MMP0250, Ribosome maturation protein SDO1 in Methanococcus maripaludis

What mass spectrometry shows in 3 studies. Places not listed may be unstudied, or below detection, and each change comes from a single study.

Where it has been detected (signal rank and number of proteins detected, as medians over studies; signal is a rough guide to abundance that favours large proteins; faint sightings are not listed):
• cultured cells (Methanococcus maripaludis with Desulfovibrio vulgaris): no. 490 of 3000 (1 study)
• cultured cells: no. 250 of 730 (3 studies, 220 to 330)

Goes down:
• HR2 coculture sample 1000 vs ancestral coculture, in syntrophic coculture of Methanococcus maripaludis and Desulfovibrio vulgaris: 1.7× (n=5)